Title: Escherichia coli kdgK (2-dehydro-3-deoxygluconokinase)

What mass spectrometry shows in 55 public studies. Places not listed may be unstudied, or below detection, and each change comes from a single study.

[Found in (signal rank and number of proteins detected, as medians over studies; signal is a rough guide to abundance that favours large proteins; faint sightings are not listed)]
- cultured cells  no. 710 of 1800 (48 studies, middle half 520 to 900)
- adhered cells  no. 520 of 950 (1 study)
- cultured cells (Escherichia coli with Escherichia virus T7)  no. 1100 of 2700 (1 study)
- cultured cells (Escherichia coli with Escherichia phage hildybeyeler)  no. 1100 of 2400 (1 study)
- biofilm  no. 1300 of 2200 (2 studies, 870 to 1700)

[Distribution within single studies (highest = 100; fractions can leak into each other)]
- fractions of cultured cells: membrane vesicles 100, membrane vesicles, gradient fraction 8 96, membrane vesicles, gradient fraction 10 82, membrane vesicles, gradient fraction 11 76, down to membrane vesicles, gradient fraction 3 44

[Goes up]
- TMN-selected variant TMN_2 vs parental strain, both water controls [biofilms of Escherichia coli variant TMN_2 derived from strain Ec1655 vs biofilms of Escherichia coli strain Ec1655]: 3.1x (n=4)

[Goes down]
- periplasmic hGH production (DsbA signal peptide) vs empty vector [Escherichia coli W3110 Δrha cells carrying a rhamnose-inducible expression vector, grown in LB]: 2.9x (n=3)
- periplasmic hGH production (Hbp signal peptide) vs empty vector [Escherichia coli W3110 Δrha cells carrying a rhamnose-inducible expression vector, grown in LB]: 2.1x (n=3)
- periplasmic hGH production (OmpA signal peptide) vs empty vector [Escherichia coli W3110 Δrha cells carrying a rhamnose-inducible expression vector, grown in LB]: 2x (n=3)
- nanopillar surface NW-850-5 vs smooth titanium control surface [Escherichia coli K12 cells recovered from titanium discs after 24 h]: 1.3x (n=3)
- aerobic vs anaerobic growth, wild type [uropathogenic Escherichia coli CFT073 cells grown in MOPS glucose minimal medium]: 1.6x (n=3)
- aerobic vs anaerobic growth, wild type [Escherichia coli K-12 MG1655 cells grown in MOPS glucose minimal medium]: 1.5x (n=3)
- lon E240K suppressor vs rnpA49 parent, both at 30 C [Escherichia coli K-12 MG1655 cultures]: 1.4x (n=2)
- lon E240K suppressor vs rnpA49 parent, both at 40 C [Escherichia coli K-12 MG1655 cultures]: 1.3x (n=2)
- tusA deletion vs wild type [Escherichia coli BW25113 cells grown anaerobically in LB with nitrate]: 1.6x (n=3)
- evolved K4Me1 vs K4e parental strain, during mevalonate production [engineered formatotrophic Escherichia coli K4 strains carrying the mevalonate pathway plasmid]: 1.5x (n=4)
- K4M* strain vs K4e parental strain [engineered formatotrophic Escherichia coli K4 strains]: 2.3x (n=3)
- evolved K4Me1 vs K4e parental strain [engineered formatotrophic Escherichia coli K4 strains]: 1.7x (n=3)

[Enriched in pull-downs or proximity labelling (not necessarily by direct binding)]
- Ap4A photoaffinity probe with UV vs beads only [streptavidin pull-downs from wild-type Escherichia coli cell lysate]: 72x (n=3)
- Ap4A photoaffinity probe vs control compound con-1 [streptavidin pull-downs from wild-type Escherichia coli cell lysate]: 83x (n=3)
- Ap4A photoaffinity probe with UV vs without UV [streptavidin pull-downs from wild-type Escherichia coli cell lysate]: 38x (n=3)
- Ap4A photoaffinity probe vs probe with excess unlabeled Ap4A competitor [streptavidin pull-downs from wild-type Escherichia coli cell lysate]: 70x (n=3)